Title: High-fat versus low-fat diet: mouse liver sphingolipids

Male C57BL/6J mice were fed a high-fat or a low-fat diet, both complete and both with vehicle injections. Liver sphingolipids were measured by targeted LC-MS/MS. Prolonged high-fat feeding is known to increase hepatic ceramide synthesis. 1-Deoxysphingolipids (written with a single ;O) are atypical products made when serine palmitoyltransferase uses alanine in place of serine.

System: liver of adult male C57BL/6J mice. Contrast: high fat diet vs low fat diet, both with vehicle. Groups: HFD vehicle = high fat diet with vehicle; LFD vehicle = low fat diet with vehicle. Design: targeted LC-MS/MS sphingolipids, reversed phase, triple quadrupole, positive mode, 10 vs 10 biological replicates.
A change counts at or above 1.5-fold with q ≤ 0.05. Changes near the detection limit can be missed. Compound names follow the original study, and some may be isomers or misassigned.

Of 46 compounds tested, 16 were higher and 3 lower in “HFD vehicle” than in “LFD vehicle”.

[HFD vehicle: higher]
name	fold	consistent_replicates
Cer 18:0;O/18:0	3.7x	10/10
Cer 18:0;O/20:0	2.8x	10/10
Cer 18:0;O/22:0	2.5x	10/10
SM 18:1;O2	2.2x	10/10
Cer 18:1;O/22:0	2.1x	10/10
Cer 18:1;O2/20:0	1.9x	10/10
1-Deoxysphinganine	1.9x	9/10
Cer 18:0;O/23:0	1.9x	10/10
SM 20:0;O2	1.8x	10/10
Cer 18:0;O/24:0	1.8x	10/10
SM 18:0;O2	1.8x	10/10
Sphinganine	1.7x	10/10
LacCer 18:1;O2/16:0	1.6x	10/10
Cer 18:0;O2/22:0	1.6x	10/10
LacCer 18:1;O2/22:0	1.6x	10/10
HexCer 18:1;O2/16:0	1.5x	10/10

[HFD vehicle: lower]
metabolite	fold	consistent_replicates
Cer 18:1;O/22:1	1.9x	10/10
Cer 18:1;O2/24:0	1.7x	10/10
Cer 18:1;O2/22:1	1.6x	10/10

High-fat feeding raises 1-deoxysphinganine and several 1-deoxydihydroceramides. It also raises sphinganine, the first sphingoid base of de novo synthesis, and shorter-chain sphingomyelins (18:0, 18:1, 20:0). A few very-long-chain ceramides are lower.